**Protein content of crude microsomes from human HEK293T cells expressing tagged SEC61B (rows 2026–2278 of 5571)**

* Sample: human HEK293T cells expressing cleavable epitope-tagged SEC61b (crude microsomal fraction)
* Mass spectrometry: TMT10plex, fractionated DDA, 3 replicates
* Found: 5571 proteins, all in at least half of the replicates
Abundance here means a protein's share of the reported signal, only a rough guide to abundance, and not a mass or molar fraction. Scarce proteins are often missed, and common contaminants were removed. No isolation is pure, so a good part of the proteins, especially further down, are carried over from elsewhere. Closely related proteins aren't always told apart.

| Gene | Protein name | Abundance (ppm) |
| --- | --- | --- |
| TRIP13 | Pachytene checkpoint protein 2 homolog | 55 |
| MRPL24 | Large ribosomal subunit protein uL24m | 55 |
| MRPS5 | Small ribosomal subunit protein uS5m | 55 |
| TMED1 | Transmembrane emp24 domain-containing protein 1 | 55 |
| MRPL1 | Large ribosomal subunit protein uL1m | 55 |
| FANCI | Fanconi anemia group I protein | 55 |
| AMFR | E3 ubiquitin-protein ligase AMFR | 55 |
| ARID2 | AT-rich interactive domain-containing protein 2 | 55 |
| NID1 | Nidogen-1 | 55 |
| ACOT8 | Acyl-coenzyme A thioesterase 8 | 55 |
| DNAAF5 | Dynein axonemal assembly factor 5 | 55 |
| LIG3 | DNA ligase 3 | 55 |
| GPAT3 | Glycerol-3-phosphate acyltransferase 3 | 55 |
| PUS1 | Pseudouridylate synthase 1 homolog | 55 |
| SAR1B | Small COPII coat GTPase SAR1B | 55 |
| NLN | Neurolysin, mitochondrial | 55 |
| CCPG1 | Cell cycle progression protein 1 | 55 |
| SNX15 | Sorting nexin-15 | 55 |
| ALG1 | Chitobiosyldiphosphodolichol beta-mannosyltransferase | 55 |
| HS2ST1 | Heparan sulfate 2-O-sulfotransferase 1 | 55 |
| TELO2 | Telomere length regulation protein TEL2 homolog | 55 |
| LIMD2 | LIM domain-containing protein 2 | 55 |
| TRO | Trophinin | 54 |
| SLC12A2 | Solute carrier family 12 member 2 | 54 |
| RPRD2 | Regulation of nuclear pre-mRNA domain-containing protein 2 | 54 |
| RAB9A | Ras-related protein Rab-9A | 54 |
| PBXIP1 | Pre-B-cell leukemia transcription factor-interacting protein 1 | 54 |
| SF1 | Splicing factor 1 | 54 |
| LRCH4 | Leucine-rich repeat and calponin homology domain-containing protein 4 | 54 |
| RRP7A | Ribosomal RNA-processing protein 7 homolog A | 54 |
| KBTBD6 | Kelch repeat and BTB domain-containing protein 6 | 54 |
| CERK | Ceramide kinase | 54 |
| DCAF12 | DDB1- and CUL4-associated factor 12 | 54 |
| PRPSAP2 | Phosphoribosyl pyrophosphate synthase-associated protein 2 | 54 |
| BANF1 | Barrier-to-autointegration factor | 54 |
| LIN7C | Protein lin-7 homolog C | 54 |
| PIGS | GPI-anchor transamidase component PIGS | 54 |
| COPS2 | COP9 signalosome complex subunit 2 | 54 |
| ZDHHC5 | Palmitoyltransferase ZDHHC5 | 54 |
| DRG1 | Developmentally-regulated GTP-binding protein 1 | 54 |
| BICD1 | Protein bicaudal D homolog 1 | 54 |
| APEH | Acylamino-acid-releasing enzyme | 54 |
| RAB12 | Ras-related protein Rab-12 | 54 |
| LAMTOR1 | Ragulator complex protein LAMTOR1 | 54 |
| ERCC6L | DNA excision repair protein ERCC-6-like | 53 |
| GOLIM4 | Golgi integral membrane protein 4 | 53 |
| ZNF281 | Zinc finger protein 281 | 53 |
| HLTF | Helicase-like transcription factor | 53 |
| NACA | Nascent polypeptide-associated complex subunit alpha, muscle-specific form | 53 |
| UBR5 | E3 ubiquitin-protein ligase UBR5 | 53 |
| OXSR1 | Serine/threonine-protein kinase OSR1 | 53 |
| ASCC3 | Activating signal cointegrator 1 complex subunit 3 | 53 |
| UBE2O | (E3-independent) E2 ubiquitin-conjugating enzyme | 53 |
| THEM6 | Protein THEM6 | 53 |
| TTC13 | Tetratricopeptide repeat protein 13 | 53 |
| FUNDC2 | FUN14 domain-containing protein 2 | 53 |
| TUT7 | Terminal uridylyltransferase 7 | 53 |
| APC | Adenomatous polyposis coli protein | 53 |
| KPNA5 | Importin subunit alpha-6 | 53 |
| RELA | Transcription factor p65 | 53 |
| UBE2V2 | Ubiquitin-conjugating enzyme E2 variant 2 | 53 |
| KIF5A | Kinesin heavy chain isoform 5A | 53 |
| POLA1 | DNA polymerase alpha catalytic subunit | 52 |
| TEDC1 | Tubulin epsilon and delta complex protein 1 | 52 |
| PIP4K2C | Phosphatidylinositol 5-phosphate 4-kinase type-2 gamma | 52 |
| DBNL | Drebrin-like protein | 52 |
| PDS5A | Sister chromatid cohesion protein PDS5 homolog A | 52 |
| DCAKD | Dephospho-CoA kinase domain-containing protein | 52 |
| TRAPPC2L | Trafficking protein particle complex subunit 2-like protein | 52 |
| CORO1B | Coronin-1B | 52 |
| CASP8AP2 | CASP8-associated protein 2 | 52 |
| SARNP | SAP domain-containing ribonucleoprotein | 52 |
| ANXA7 | Annexin A7 | 52 |
| SRM | Spermidine synthase | 52 |
| CD2AP | CD2-associated protein | 52 |
| MGA | MAX gene-associated protein | 52 |
| KRT18 | Keratin, type I cytoskeletal 18 | 52 |
| TSG101 | Tumor susceptibility gene 101 protein | 52 |
| PRKAG1 | 5'-AMP-activated protein kinase subunit gamma-1 | 52 |
| B3GLCT | Beta-1,3-glucosyltransferase | 52 |
| AKAP1 | A-kinase anchor protein 1, mitochondrial | 52 |
| PTPN2 | Tyrosine-protein phosphatase non-receptor type 2 | 52 |
| GBE1 | 1,4-alpha-glucan-branching enzyme | 52 |
| TCTN3 | Tectonic-3 | 52 |
| EDEM3 | ER degradation-enhancing alpha-mannosidase-like protein 3 | 52 |
| CADM1 | Cell adhesion molecule 1 | 52 |
| PTPRS | Receptor-type tyrosine-protein phosphatase S | 52 |
| SF3A2 | Splicing factor 3A subunit 2 | 52 |
| CD2BP2 | CD2 antigen cytoplasmic tail-binding protein 2 | 52 |
| SYNGR2 | Synaptogyrin-2 | 52 |
| SREK1 | Splicing regulatory glutamine/lysine-rich protein 1 | 52 |
| CEP112 | Centrosomal protein of 112 kDa | 52 |
| DPP3 | Dipeptidyl peptidase 3 | 51 |
| DAGLB | Diacylglycerol lipase-beta | 51 |
| MAP1A | Microtubule-associated protein 1A | 51 |
| PNKP | Bifunctional polynucleotide phosphatase/kinase | 51 |
| ZCCHC8 | Zinc finger CCHC domain-containing protein 8 | 51 |
| HLA-DRB1 | HLA class II histocompatibility antigen, DRB1 beta chain | 51 |
| WDR33 | pre-mRNA 3' end processing protein WDR33 | 51 |
| PSMB4 | Proteasome subunit beta type-4 | 51 |
| ARID1A | AT-rich interactive domain-containing protein 1A | 51 |
| TSFM | Elongation factor Ts, mitochondrial | 51 |
| ACTR3B | Actin-related protein 3B | 51 |
| NCOR1 | Nuclear receptor corepressor 1 | 51 |
| FHL3 | Four and a half LIM domains protein 3 | 51 |
| CAND2 | Cullin-associated NEDD8-dissociated protein 2 | 51 |
| KIF1B | Kinesin-like protein KIF1B | 51 |
| OSBPL1A | Oxysterol-binding protein-related protein 1 | 51 |
| JUP | Junction plakoglobin | 51 |
| CHDH | Choline dehydrogenase, mitochondrial | 51 |
| RABL6 | Rab-like protein 6 | 51 |
| VPS45 | Vacuolar protein sorting-associated protein 45 | 51 |
| MACROH2A2 | Core histone macro-H2A.2 | 51 |
| NCAPH | Condensin complex subunit 2 | 51 |
| PQBP1 | Polyglutamine-binding protein 1 | 51 |
| RAC1 | Ras-related C3 botulinum toxin substrate 1 | 51 |
| F11R | Junctional adhesion molecule A | 50 |
| WDR55 | WD repeat-containing protein 55 | 50 |
| ELL | RNA polymerase II elongation factor ELL | 50 |
| SRP54 | Signal recognition particle subunit SRP54 | 50 |
| MRPS2 | Small ribosomal subunit protein uS2m | 50 |
| GLYR1 | Cytokine-like nuclear factor N-PAC | 50 |
| HADH | Hydroxyacyl-coenzyme A dehydrogenase, mitochondrial | 50 |
| SRFBP1 | Serum response factor-binding protein 1 | 50 |
| CPNE1 | Copine-1 | 50 |
| ATAD2 | ATPase family AAA domain-containing protein 2 | 50 |
| GRIPAP1 | GRIP1-associated protein 1 | 50 |
| UHRF1 | E3 ubiquitin-protein ligase UHRF1 | 50 |
| PGM3 | Phosphoacetylglucosamine mutase | 50 |
| PCID2 | PCI domain-containing protein 2 | 50 |
| CCDC93 | Coiled-coil domain-containing protein 93 | 50 |
| HJURP | Holliday junction recognition protein | 50 |
| SUCLA2 | Succinate--CoA ligase [ADP-forming] subunit beta, mitochondrial | 50 |
| B4GAT1 | Beta-1,4-glucuronyltransferase 1 | 50 |
| ATP11C | Phospholipid-transporting ATPase IG | 50 |
| SHTN1 | Shootin-1 | 50 |
| SLC25A17 | Peroxisomal membrane protein PMP34 | 50 |
| ALDH2 | Aldehyde dehydrogenase, mitochondrial | 50 |
| ZMYND8 | MYND-type zinc finger-containing chromatin reader ZMYND8 | 50 |
| ENO3 | Beta-enolase | 50 |
| PHYH | Phytanoyl-CoA dioxygenase, peroxisomal | 50 |
| SYNGR1 | Synaptogyrin-1 | 50 |
| MAN1B1 | Endoplasmic reticulum mannosyl-oligosaccharide 1,2-alpha-mannosidase | 50 |
| DYNC2H1 | Cytoplasmic dynein 2 heavy chain 1 | 50 |
| CSPG4 | Chondroitin sulfate proteoglycan 4 | 49 |
| LIN7A | Protein lin-7 homolog A | 49 |
| TMCO1 | Calcium load-activated calcium channel | 49 |
| S100A13 | Protein S100-A13 | 49 |
| DHX38 | Pre-mRNA-splicing factor ATP-dependent RNA helicase PRP16 | 49 |
| PHRF1 | PHD and RING finger domain-containing protein 1 | 49 |
| IGSF8 | Immunoglobulin superfamily member 8 | 49 |
| ABCC4 | ATP-binding cassette sub-family C member 4 | 49 |
| PTPRF | Receptor-type tyrosine-protein phosphatase F | 49 |
| MTIF2 | Translation initiation factor IF-2, mitochondrial | 49 |
| TRPS1 | Zinc finger transcription factor Trps1 | 49 |
| B3GAT3 | Galactosylgalactosylxylosylprotein 3-beta-glucuronosyltransferase 3 | 49 |
| ALDH16A1 | Aldehyde dehydrogenase family 16 member A1 | 49 |
| SENP3 | Sentrin-specific protease 3 | 49 |
| PLD1 | Phospholipase D1 | 49 |
| IFT56 | Intraflagellar transport protein 56 | 49 |
| MINPP1 | Multiple inositol polyphosphate phosphatase 1 | 49 |
| MRE11 | Double-strand break repair protein MRE11 | 49 |
| BAZ2A | Bromodomain adjacent to zinc finger domain protein 2A | 49 |
| CAPN1 | Calpain-1 catalytic subunit | 49 |
| SYNE1 | Nesprin-1 | 49 |
| EP300 | Histone acetyltransferase p300 | 49 |
| ICE1 | Little elongation complex subunit 1 | 49 |
| PELO | Protein pelota homolog | 49 |
| CCDC134 | Coiled-coil domain-containing protein 134 | 49 |
| ATP1B2 | Sodium/potassium-transporting ATPase subunit beta-2 | 49 |
| DHX29 | ATP-dependent RNA helicase DHX29 | 49 |
| SCARB1 | Scavenger receptor class B member 1 | 48 |
| NHLRC2 | NHL repeat-containing protein 2 | 48 |
| POLR1B | DNA-directed RNA polymerase I subunit RPA2 | 48 |
| TAF8 | Transcription initiation factor TFIID subunit 8 | 48 |
| ADSL | Adenylosuccinate lyase | 48 |
| CKAP2 | Cytoskeleton-associated protein 2 | 48 |
| GOT1 | Aspartate aminotransferase, cytoplasmic | 48 |
| PNP | Purine nucleoside phosphorylase | 48 |
| HYPK | Huntingtin-interacting protein K | 48 |
| UBE2V1 | Ubiquitin-conjugating enzyme E2 variant 1 | 48 |
| SMNDC1 | Survival of motor neuron-related-splicing factor 30 | 48 |
| SNX1 | Sorting nexin-1 | 48 |
| UCHL5 | Ubiquitin carboxyl-terminal hydrolase isozyme L5 | 48 |
| LRBA | Lipopolysaccharide-responsive and beige-like anchor protein | 48 |
| ARFIP2 | Arfaptin-2 | 48 |
| TMEM106B | Transmembrane protein 106B | 48 |
| CHD7 | Chromodomain-helicase-DNA-binding protein 7 | 48 |
| CRYZ | Quinone oxidoreductase | 48 |
| CCDC144CP | Putative coiled-coil domain-containing protein 144C | 48 |
| ACO1 | Cytoplasmic aconitate hydratase | 48 |
| PPA2 | Inorganic pyrophosphatase 2, mitochondrial | 48 |
| EHMT1 | Histone-lysine N-methyltransferase EHMT1 | 48 |
| AGO3 | Protein argonaute-3 | 48 |
| SWAP70 | Switch-associated protein 70 | 48 |
| GNB1 | Guanine nucleotide-binding protein G(I)/G(S)/G(T) subunit beta-1 | 48 |
| MED4 | Mediator of RNA polymerase II transcription subunit 4 | 48 |
| TTC4 | Tetratricopeptide repeat protein 4 | 48 |
| RRP9 | U3 small nucleolar RNA-interacting protein 2 | 48 |
| CC2D1B | Coiled-coil and C2 domain-containing protein 1B | 48 |
| SLC38A10 | Solute carrier family 38 member 10 | 48 |
| WDR44 | WD repeat-containing protein 44 | 47 |
| PHF3 | PHD finger protein 3 | 47 |
| HLA-A | HLA class I histocompatibility antigen, A alpha chain | 47 |
| NCEH1 | Neutral cholesterol ester hydrolase 1 | 47 |
| ANAPC1 | Anaphase-promoting complex subunit 1 | 47 |
| PPFIA1 | Liprin-alpha-1 | 47 |
| DNAJC2 | DnaJ homolog subfamily C member 2 | 47 |
| ACTL6A | Actin-like protein 6A | 47 |
| PRPF38B | Pre-mRNA-splicing factor 38B | 47 |
| STBD1 | Starch-binding domain-containing protein 1 | 47 |
| TSPAN3 | Tetraspanin-3 | 47 |
| IPO11 | Importin-11 | 47 |
| RPS29 | Small ribosomal subunit protein uS14 | 47 |
| TACC1 | Transforming acidic coiled-coil-containing protein 1 | 47 |
| RBM42 | RNA-binding protein 42 | 47 |
| IFT172 | Intraflagellar transport protein 172 homolog | 47 |
| LSG1 | Large subunit GTPase 1 homolog | 47 |
| NT5DC1 | 5'-nucleotidase domain-containing protein 1 | 47 |
| ADAM17 | Disintegrin and metalloproteinase domain-containing protein 17 | 47 |
| SPDL1 | Protein Spindly | 47 |
| PPP6R3 | Serine/threonine-protein phosphatase 6 regulatory subunit 3 | 47 |
| PDCL3 | Phosducin-like protein 3 | 47 |
| STK26 | Serine/threonine-protein kinase 26 | 47 |
| EIF2A | Eukaryotic translation initiation factor 2A | 47 |
| HSPA13 | Heat shock 70 kDa protein 13 | 47 |
| NAPB | Beta-soluble NSF attachment protein | 47 |
| ISOC1 | Isochorismatase domain-containing protein 1 | 47 |
| ETFA | Electron transfer flavoprotein subunit alpha, mitochondrial | 46 |
| PDLIM1 | PDZ and LIM domain protein 1 | 46 |
| ENOSF1 | Mitochondrial enolase superfamily member 1 | 46 |
| PMPCA | Mitochondrial-processing peptidase subunit alpha | 46 |
| SUPT6H | Transcription elongation factor SPT6 | 46 |
| ARFIP1 | Arfaptin-1 | 46 |
| UBQLN1 | Ubiquilin-1 | 46 |
| WFS1 | Wolframin | 46 |
| TRIM26 | Tripartite motif-containing protein 26 | 46 |
| GHDC | GH3 domain-containing protein | 46 |
| GON4L | GON-4-like protein | 46 |
| APOL2 | Apolipoprotein L2 | 46 |
| LENG1 | Leukocyte receptor cluster member 1 | 46 |
| DHODH | Dihydroorotate dehydrogenase (quinone), mitochondrial | 46 |
| XPO5 | Exportin-5 | 46 |
| ADH5 | Alcohol dehydrogenase class-3 | 46 |
| GPS1 | COP9 signalosome complex subunit 1 | 46 |
| SARS1 | Serine--tRNA ligase, cytoplasmic | 46 |
| CCDC14 | Coiled-coil domain-containing protein 14 | 46 |
| BLM | RecQ-like DNA helicase BLM | 46 |
| RPAP3 | RNA polymerase II-associated protein 3 | 46 |
| UBAC2 | Ubiquitin-associated domain-containing protein 2 | 46 |
| SUN1 | SUN domain-containing protein 1 | 46 |
| RAB27A | Ras-related protein Rab-27A | 45 |
| ATP7A | Copper-transporting ATPase 1 | 45 |